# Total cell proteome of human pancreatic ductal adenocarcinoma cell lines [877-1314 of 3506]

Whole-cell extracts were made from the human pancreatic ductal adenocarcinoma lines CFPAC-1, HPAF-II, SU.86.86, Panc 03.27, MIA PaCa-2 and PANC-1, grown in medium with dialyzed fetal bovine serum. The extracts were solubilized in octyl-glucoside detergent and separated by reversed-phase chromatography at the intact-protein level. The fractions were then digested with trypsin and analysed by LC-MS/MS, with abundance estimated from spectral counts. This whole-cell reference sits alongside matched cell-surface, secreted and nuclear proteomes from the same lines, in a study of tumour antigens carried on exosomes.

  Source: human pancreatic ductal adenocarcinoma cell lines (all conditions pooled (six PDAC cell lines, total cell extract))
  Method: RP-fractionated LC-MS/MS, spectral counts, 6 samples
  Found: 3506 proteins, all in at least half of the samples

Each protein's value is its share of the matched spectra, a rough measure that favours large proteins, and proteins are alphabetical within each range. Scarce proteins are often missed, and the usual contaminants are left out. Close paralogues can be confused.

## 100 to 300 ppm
gene_name	name
AASDHPPT	L-aminoadipate-semialdehyde dehydrogenase-phosphopantetheinyl transferase
ABHD10	Palmitoyl-protein thioesterase ABHD10, mitochondrial
ABHD11	sn-1-specific diacylglycerol lipase ABHD11
ABHD14B	Putative protein-lysine deacylase ABHD14B
ABLIM1	Actin-binding LIM protein 1
ACAA2	3-ketoacyl-CoA thiolase, mitochondrial
ACOT2	Acyl-coenzyme A thioesterase 2, mitochondrial
ACSF2	Medium-chain acyl-CoA ligase ACSF2, mitochondrial
ACSL5	Long-chain-fatty-acid--CoA ligase 5
ACTL6A	Actin-like protein 6A
ACY1	Aminoacylase-1
ADA	Adenosine deaminase
ADAM10	Disintegrin and metalloproteinase domain-containing protein 10
ADAM9	Disintegrin and metalloproteinase domain-containing protein 9
ADAR	Double-stranded RNA-specific adenosine deaminase
ADD1	Alpha-adducin
ADI1	Acireductone dioxygenase
ADK	Adenosine kinase
ADPRS	ADP-ribosylhydrolase ARH3
ADSL	Adenylosuccinate lyase
ADSS2	Adenylosuccinate synthetase isozyme 2
AFAP1L2	Actin filament-associated protein 1-like 2
AGFG1	Arf-GAP domain and FG repeat-containing protein 1
AGL	Glycogen debranching enzyme
AK1	Adenylate kinase isoenzyme 1
AK4	Adenylate kinase 4, mitochondrial
AKR1C2	Aldo-keto reductase family 1 member C2
AKR7A2	Aflatoxin B1 aldehyde reductase member 2
ALDH3A2	Aldehyde dehydrogenase family 3 member A2
ALDH9A1	4-trimethylaminobutyraldehyde dehydrogenase
ANXA10	Annexin A10
APIP	Methylthioribulose-1-phosphate dehydratase
APP	Amyloid-beta precursor protein
ARCN1	Coatomer subunit delta
ARHGAP18	Rho GTPase-activating protein 18
ARHGEF35	Rho guanine nucleotide exchange factor 35
ARID1A	AT-rich interactive domain-containing protein 1A
ARL1	ADP-ribosylation factor-like protein 1
ARL3	ADP-ribosylation factor-like protein 3
ARL6IP5	PRA1 family protein 3
ARPC3	Actin-related protein 2/3 complex subunit 3
ARPC4	Actin-related protein 2/3 complex subunit 4
ARPC5	Actin-related protein 2/3 complex subunit 5
ARPP19	cAMP-regulated phosphoprotein 19
ASS1	Argininosuccinate synthase
ATP5F1C	ATP synthase F(1) complex subunit gamma, mitochondrial
ATP5ME	ATP synthase F(0) complex subunit e, mitochondrial
ATP6V1G1	V-type proton ATPase subunit G 1
ATXN10	Ataxin-10
BACC1	BPTF-associated chromatin complex component 1
BAG6	Large proline-rich protein BAG6
BAX	Apoptosis regulator BAX
BCAR1	Breast cancer anti-estrogen resistance protein 1
BCCIP	BRCA2 and CDKN1A-interacting protein
BCLAF1	Bcl-2-associated transcription factor 1
BLVRA	Biliverdin reductase A
C6orf132	Uncharacterized protein C6orf132
CA2	Carbonic anhydrase 2
CANX	Isoform of P27824, Calnexin
CARHSP1	Calcium-regulated heat-stable protein 1
CAVIN1	Caveolae-associated protein 1
CCAR2	Cell cycle and apoptosis regulator protein 2
CCDC6	Coiled-coil domain-containing protein 6
CCNK	Cyclin-K
CD9	CD9 antigen
CDA	Cytidine deaminase
CHERP	Calcium homeostasis endoplasmic reticulum protein
CHMP4A	Charged multivesicular body protein 4a
CIAPIN1	Anamorsin
CIRBP	Cold-inducible RNA-binding protein
CKAP5	Cytoskeleton-associated protein 5
CLIC4	Chloride intracellular channel protein 4
CLTA	Clathrin light chain A
CNBP	CCHC-type zinc finger nucleic acid binding protein
CNN3	Calponin-3
CNP	2',3'-cyclic-nucleotide 3'-phosphodiesterase
CNPY2	Protein canopy homolog 2
COASY	Bifunctional coenzyme A synthase
COMMD9	COMM domain-containing protein 9
COPG1	Coatomer subunit gamma-1
COX4I1	Cytochrome c oxidase subunit 4 isoform 1, mitochondrial
CRK	Adapter molecule crk
CSRP1	Cysteine and glycine-rich protein 1
CSTF2	Cleavage stimulation factor subunit 2
CUL4B	Cullin-4B
CUX2	Homeobox protein cut-like 2
CYP51A1	Lanosterol 14-alpha demethylase
DBN1	Drebrin
DCTPP1	dCTP pyrophosphatase 1
DCXR	L-xylulose reductase
DDX1	ATP-dependent RNA helicase DDX1
DDX42	ATP-dependent RNA helicase DDX42
DFFA	DNA fragmentation factor subunit alpha
DHCR7	7-dehydrocholesterol reductase
DHRS7	Dehydrogenase/reductase SDR family member 7
DNAJA1	DnaJ homolog subfamily A member 1
DNAJC7	DnaJ homolog subfamily C member 7
DTYMK	Thymidylate kinase
DUT	Deoxyuridine 5'-triphosphate nucleotidohydrolase, mitochondrial
DYNLRB1	Dynein light chain roadblock-type 1
EIF1B	Eukaryotic translation initiation factor 1b
EIF2AK2	Interferon-induced, double-stranded RNA-activated protein kinase
EIF3B	Eukaryotic translation initiation factor 3 subunit B
EIF3CL	Eukaryotic translation initiation factor 3 subunit C-like protein
EIF3L	Eukaryotic translation initiation factor 3 subunit L
ENAH	Protein enabled homolog
ENSA	Alpha-endosulfine
EPB41L2	Band 4.1-like protein 2
EPHX1	Epoxide hydrolase 1
EPS15L1	Epidermal growth factor receptor substrate 15-like 1
EPS8	Epidermal growth factor receptor kinase substrate 8
ETF1	Eukaryotic peptide chain release factor subunit 1
EWSR1	RNA-binding protein EWS
EXOSC6	Exosome complex component MTR3
F11R	Junctional adhesion molecule A
FAH	Fumarylacetoacetase
FAM107B	Protein FAM107B
FAM114A2	Protein FAM114A2
FAM98B	Protein FAM98B
FARSB	Phenylalanine--tRNA ligase beta subunit
FBL	rRNA 2'-O-methyltransferase fibrillarin
FBXO2	F-box only protein 2
FDXR	NADPH:adrenodoxin oxidoreductase, mitochondrial
FEN1	Flap endonuclease 1
FHL2	Four and a half LIM domains protein 2
FIP1L1	Pre-mRNA 3'-end-processing factor FIP1
FKBP5	Peptidyl-prolyl cis-trans isomerase FKBP5
FNTA	Protein farnesyltransferase/geranylgeranyltransferase type-1 subunit alpha
FTH1	Ferritin heavy chain
FUCA1	Tissue alpha-L-fucosidase
GADD45GIP1	Large ribosomal subunit protein mL64
GALE	UDP-glucose 4-epimerase
GBP1	Guanylate-binding protein 1
GCC2	GRIP and coiled-coil domain-containing protein 2
GCSH	Glycine cleavage system H protein, mitochondrial
GFUS	GDP-L-fucose synthase
GLB1	Beta-galactosidase
GMFB	Glia maturation factor beta
GNS	N-acetylglucosamine-6-sulfatase
GOLGA3	Golgin subfamily A member 3
GOLGA5	Golgin subfamily A member 5
GON7	EKC/KEOPS complex subunit GON7
GORASP2	Golgi reassembly-stacking protein 2
GPRC5A	Retinoic acid-induced protein 3
GPX1	Glutathione peroxidase 1
GTF2F1	General transcription factor IIF subunit 1
GTF2I	General transcription factor II-I
H1-2	Histone H1.2
HADH	Hydroxyacyl-coenzyme A dehydrogenase, mitochondrial
HAGH	Hydroxyacylglutathione hydrolase, mitochondrial
HEBP1	Heme-binding protein 1
HEBP2	Heme-binding protein 2
HK1	Hexokinase-1
HM13	Signal peptide peptidase
HMGCS1	Hydroxymethylglutaryl-CoA synthase, cytoplasmic
HMOX2	Heme oxygenase 2
HNRNPCL2	Heterogeneous nuclear ribonucleoprotein C-like 2
HNRNPH3	Heterogeneous nuclear ribonucleoprotein H3
HNRNPUL1	Heterogeneous nuclear ribonucleoprotein U-like protein 1
HOXB3	Isoform of P14651, Homeobox protein Hox-B3
HSBP1	Heat shock factor-binding protein 1
HTATSF1	17S U2 SnRNP complex component HTATSF1
IAH1	Isoamyl acetate-hydrolyzing esterase 1 homolog
IDE	Insulin-degrading enzyme
IDH3A	Isocitrate dehydrogenase [NAD] subunit alpha, mitochondrial
IGBP1	Immunoglobulin-binding protein 1
IGF2BP2	Insulin-like growth factor 2 mRNA-binding protein 2
IL18	Interleukin-18
IMUP	Immortalization up-regulated protein
ISOC2	Isochorismatase domain-containing protein 2
ISYNA1	Inositol-3-phosphate synthase 1
ITGB5	Integrin beta-5
JPT1	Jupiter microtubule associated homolog 1
JPT2	Jupiter microtubule associated homolog 2
KLC1	Kinesin light chain 1
KPNA2	Importin subunit alpha-1
KPNA3	Importin subunit alpha-4
LAMA5	Laminin subunit alpha-5
LAMB3	Laminin subunit beta-3
LAMP2	Lysosome-associated membrane glycoprotein 2
LAMTOR5	Ragulator complex protein LAMTOR5
LANCL1	Glutathione S-transferase LANCL1
LARP1	La-related protein 1
LARS1	Leucine--tRNA ligase, cytoplasmic
LBR	Delta(14)-sterol reductase LBR
LGALS4	Galectin-4
LGMN	Legumain
LMNB2	Lamin-B2
LRPAP1	Alpha-2-macroglobulin receptor-associated protein
LRRC47	Leucine-rich repeat-containing protein 47
LSM2	U6 snRNA-associated Sm-like protein LSm2
LYPLA1	Acyl-protein thioesterase 1
LYPLA2	Acyl-protein thioesterase 2
LZIC	Protein LZIC
MACF1	Microtubule-actin cross-linking factor 1, isoforms 1/2/3/4/5
MACROH2A1	Core histone macro-H2A.1
MAP7D1	MAP7 domain-containing protein 1
MAPK1	Mitogen-activated protein kinase 1
MAT2B	Methionine adenosyltransferase 2 subunit beta
MCFD2	Multiple coagulation factor deficiency protein 2
MCM2	DNA replication licensing factor MCM2
MCM4	DNA replication licensing factor MCM4
MCM6	DNA replication licensing factor MCM6
MCMBP	Mini-chromosome maintenance complex-binding protein
ME2	NAD-dependent malic enzyme, mitochondrial
MED15	Mediator of RNA polymerase II transcription subunit 15
MESD	LRP chaperone MESD
MGST3	Glutathione S-transferase 3, mitochondrial
MISP	Mitotic interactor and substrate of PLK1
MIX23	Protein MIX23
MKI67	Proliferation marker protein Ki-67
MLEC	Malectin
MLPH	Melanophilin
MMP7	Matrilysin
MOGS	Mannosyl-oligosaccharide glucosidase
MPI	Mannose-6-phosphate isomerase
MPST	3-mercaptopyruvate sulfurtransferase
MRPL41	Large ribosomal subunit protein mL41
MRPL45	Large ribosomal subunit protein mL45
MRPL46	Large ribosomal subunit protein mL46
MRPL50	Large ribosomal subunit protein mL50
MRPS18B	Small ribosomal subunit protein mS40
MRPS27	Small ribosomal subunit protein mS27
MRPS31	Small ribosomal subunit protein mS31
MRPS35	Small ribosomal subunit protein mS35
MTAP	S-methyl-5'-thioadenosine phosphorylase
MVD	Diphosphomevalonate decarboxylase
MYL12B	Myosin regulatory light chain 12B
MYO1C	Unconventional myosin-Ic
NAA10	N-alpha-acetyltransferase 10
NAGA	Alpha-N-acetylgalactosaminidase
NAGK	N-acetyl-D-glucosamine kinase
NAGLU	Alpha-N-acetylglucosaminidase
NAXE	NAD(P)H-hydrate epimerase
NCBP1	Nuclear cap-binding protein subunit 1
NCEH1	Neutral cholesterol ester hydrolase 1
NCOR2	Nuclear receptor corepressor 2
NCSTN	Nicastrin
NDUFA5	NADH dehydrogenase [ubiquinone] 1 alpha subcomplex subunit 5
NDUFAF2	NADH dehydrogenase [ubiquinone] 1 alpha subcomplex assembly factor 2
NDUFV3	NADH dehydrogenase [ubiquinone] flavoprotein 3, mitochondrial
NENF	Neudesin
NIPSNAP3A	Protein NipSnap homolog 3A
NMES1	Normal mucosa of esophagus-specific gene 1 protein
NMT1	Glycylpeptide N-tetradecanoyltransferase 1
NOLC1	Nucleolar and coiled-body phosphoprotein 1
NONO	Non-POU domain-containing octamer-binding protein
NOP58	Nucleolar protein 58
NOSIP	Nitric oxide synthase-interacting protein
NSDHL	Sterol-4-alpha-carboxylate 3-dehydrogenase, decarboxylating
NUDT9	ADP-ribose pyrophosphatase, mitochondrial
NUFIP2	FMR1-interacting protein NUFIP2
NUMB	Protein numb homolog
NUP153	Nuclear pore complex protein Nup153
OCLN	Occludin
OPTN	Optineurin
OSTF1	Osteoclast-stimulating factor 1
PADI1	Protein-arginine deiminase type-1
PAIP1	Polyadenylate-binding protein-interacting protein 1
PARP1	Poly [ADP-ribose] polymerase 1
PAWR	PRKC apoptosis WT1 regulator protein
PBDC1	Protein PBDC1
PCDH1	Protocadherin-1
PCYT1A	Choline-phosphate cytidylyltransferase A
PDAP1	28 kDa heat- and acid-stable phosphoprotein
PDCD10	Programmed cell death protein 10
PDCD5	Programmed cell death protein 5
PDLIM4	PDZ and LIM domain protein 4
PDLIM7	PDZ and LIM domain protein 7
PEPD	Xaa-Pro dipeptidase
PEX19	Peroxisomal biogenesis factor 19
PFDN1	Prefoldin subunit 1
PFDN6	Prefoldin subunit 6
PFN2	Profilin-2
PGK2	Phosphoglycerate kinase 2
PGM2	Phosphopentomutase
PGRMC1	Membrane-associated progesterone receptor component 1
PHAX	Phosphorylated adapter RNA export protein
PHB1	Prohibitin 1
PIN1	Peptidyl-prolyl cis-trans isomerase NIMA-interacting 1
PITPNB	Phosphatidylinositol transfer protein beta isoform
PLOD3	Multifunctional procollagen lysine hydroxylase and glycosyltransferase LH3
PLXNB2	Plexin-B2
PML	Protein PML
PNPO	Pyridoxine-5'-phosphate oxidase
POLDIP3	Polymerase delta-interacting protein 3
POLR1G	DNA-directed RNA polymerase I subunit RPA34
PON2	Serum paraoxonase/arylesterase 2
POR	NADPH--cytochrome P450 reductase
PPCS	Phosphopantothenate--cysteine ligase
PPID	Peptidyl-prolyl cis-trans isomerase D
PPM1G	Protein phosphatase 1G
PPP1R12A	Protein phosphatase 1 regulatory subunit 12A
PPP1R2	Protein phosphatase inhibitor 2
PPP1R7	Protein phosphatase 1 regulatory subunit 7
PPP1R8	Nuclear inhibitor of protein phosphatase 1
PPP5C	Serine/threonine-protein phosphatase 5
PRCC	Proline-rich protein PRCC
PREP	Prolyl endopeptidase
PRKDC	DNA-dependent protein kinase catalytic subunit
PRMT5	Protein arginine N-methyltransferase 5
PROCR	Endothelial protein C receptor
PSAT1	Phosphoserine aminotransferase
PSMB5	Proteasome subunit beta type-5
PSMB7	Proteasome subunit beta type-7
PSMC1	26S proteasome regulatory subunit 4
PSMD3	26S proteasome non-ATPase regulatory subunit 3
PSMD9	26S proteasome non-ATPase regulatory subunit 9
PTGR1	Prostaglandin reductase 1
PTPA	Serine/threonine-protein phosphatase 2A activator
PTRHD1	Putative peptidyl-tRNA hydrolase PTRHD1
PURB	Transcriptional regulator protein Pur-beta
PYM1	Partner of Y14 and mago
QARS1	Glutamine--tRNA ligase
RAB10	Ras-related protein Rab-10
RAB11A	Ras-related protein Rab-11A
RAB27B	Ras-related protein Rab-27B
RAB5B	Ras-related protein Rab-5B
RAB6A	Ras-related protein Rab-6A
RAD23A	UV excision repair protein RAD23 homolog A
RAE1	mRNA export factor RAE1
RANBP2	E3 SUMO-protein ligase RanBP2
RAVER1	Ribonucleoprotein PTB-binding 1
RBP1	Retinol-binding protein 1
RGS10	Regulator of G-protein signaling 10
RNASET2	Ribonuclease T2
RPE	Ribulose-phosphate 3-epimerase
RPL10	Isoform of P27635, 60S ribosomal protein L10
RPL10A	Large ribosomal subunit protein uL1
RPL12	Large ribosomal subunit protein uL11
RPL13	Large ribosomal subunit protein eL13
RPL14	Large ribosomal subunit protein eL14
RPL18	Large ribosomal subunit protein eL18
RPL24	Large ribosomal subunit protein eL24
RPL35	Large ribosomal subunit protein uL29
RPL38	Large ribosomal subunit protein eL38
RPRD1B	Regulation of nuclear pre-mRNA domain-containing protein 1B
RPS10	Small ribosomal subunit protein eS10
RPS2	Small ribosomal subunit protein uS5
RPS20	Small ribosomal subunit protein uS10
RPS25	Small ribosomal subunit protein eS25
RTRAF	RNA transcription, translation and transport factor protein
S100A16	Protein S100-A16
SAFB	Scaffold attachment factor B1
SAFB2	Scaffold attachment factor B2
SAR1B	Small COPII coat GTPase SAR1B
SARNP	SAP domain-containing ribonucleoprotein
SART1	U4/U6.U5 tri-snRNP-associated protein 1
SART3	Spliceosome associated factor 3, U4/U6 recycling protein
SCRIB	Protein scribble homolog
SEC13	Protein SEC13 homolog
SEC16A	Isoform of O15027, Protein transport protein Sec16A
SEC61B	Protein transport protein Sec61 subunit beta
SF3A2	Splicing factor 3A subunit 2
SF3B4	Splicing factor 3B subunit 4
SFXN1	Sideroflexin-1
SH3GL1	Endophilin-A2
SLC4A1AP	Kanadaptin
SLIRP	SRA stem-loop-interacting RNA-binding protein, mitochondrial
SLK	STE20-like serine/threonine-protein kinase
SMAP	Small acidic protein
SMARCC1	SWI/SNF complex subunit SMARCC1
SNAP29	Synaptosomal-associated protein 29
SNRPB	Small nuclear ribonucleoprotein-associated proteins B and B'
SNU13	NHP2-like protein 1
SNW1	SNW domain-containing protein 1
SNX1	Sorting nexin-1
SNX12	Sorting nexin-12
SNX2	Sorting nexin-2
SNX3	Sorting nexin-3
SP100	Nuclear autoantigen Sp-100
SPAG9	C-Jun-amino-terminal kinase-interacting protein 4
SPCS2	Signal peptidase complex subunit 2
SQSTM1	Sequestosome-1
SRA1	Steroid receptor RNA activator 1
SRP9	Signal recognition particle 9 kDa protein
SRPRB	Signal recognition particle receptor subunit beta
SRRT	Serrate RNA effector molecule homolog
SRSF1	Serine/arginine-rich splicing factor 1
STOML2	Stomatin-like protein 2, mitochondrial
STRAP	Serine-threonine kinase receptor-associated protein
STX12	Syntaxin-12
SUCLG1	Succinate--CoA ligase [ADP/GDP-forming] subunit alpha, mitochondrial
SWAP70	Switch-associated protein 70
TACSTD2	Tumor-associated calcium signal transducer 2
TARDBP	TAR DNA-binding protein 43
TCEA1	Transcription elongation factor A protein 1
TFAM	Transcription factor A, mitochondrial
THRAP3	Thyroid hormone receptor-associated protein 3
THUMPD1	THUMP domain-containing protein 1
TIMM13	Mitochondrial import inner membrane translocase subunit Tim13
TIPRL	TIP41-like protein
TJP2	Tight junction protein 2
TKFC	Triokinase/FMN cyclase
TMED2	Transmembrane emp24 domain-containing protein 2
TMEM43	Transmembrane protein 43
TOMM22	Mitochondrial import receptor subunit TOM22 homolog
TOMM70	Mitochondrial import receptor subunit TOM70
TOR1AIP1	Torsin-1A-interacting protein 1
TPP1	Tripeptidyl-peptidase 1
TRIP10	Cdc42-interacting protein 4
TRMT112	Multifunctional methyltransferase subunit TRM112-like protein
TSFM	Elongation factor Ts, mitochondrial
TSNAX	Translin-associated protein X
TSPO	Translocator protein
TST	Thiosulfate sulfurtransferase
TSTD1	Thiosulfate:glutathione sulfurtransferase
TUBA1C	Tubulin alpha-1C chain
TUBA4A	Isoform of P68366, Tubulin alpha-4A chain
UBA2	SUMO-activating enzyme subunit 2
UBA5	Ubiquitin-like modifier-activating enzyme 5
UBA6	Ubiquitin-like modifier-activating enzyme 6
UBAP2	Ubiquitin-associated protein 2
UBE2L6	Ubiquitin/ISG15-conjugating enzyme E2 L6
UBFD1	Ubiquitin domain-containing protein UBFD1
UFM1	Ubiquitin-fold modifier 1
UMPS	Uridine 5'-monophosphate synthase
UQCRB	Cytochrome b-c1 complex subunit 7
UQCRC2	Cytochrome b-c1 complex subunit 2, mitochondrial
UTP14A	U3 small nucleolar RNA-associated protein 14 homolog A
VAMP8	Vesicle-associated membrane protein 8
VAPB	Vesicle-associated membrane protein-associated protein B/C
VBP1	Prefoldin subunit 3
VDAC3	Non-selective voltage-gated ion channel VDAC3
VPS4B	Vacuolar protein sorting-associated protein 4B
WASHC2C	WASH complex subunit 2C
WBP11	WW domain-binding protein 11
WIPF2	WAS/WASL-interacting protein family member 2
XRN2	5'-3' exoribonuclease 2
YARS2	Tyrosine--tRNA ligase, mitochondrial
YLPM1	YLP motif-containing protein 1
YTHDF3	YTH domain-containing family protein 3
YWHAZ	Isoform of P63104, 14-3-3 protein zeta/delta
ZC3H4	Zinc finger CCCH domain-containing protein 4
ZC3HAV1	Zinc finger CCCH-type antiviral protein 1
ZMPSTE24	CAAX prenyl protease 1 homolog
ZNF185	Zinc finger protein 185
ZNF503	Zinc finger protein 503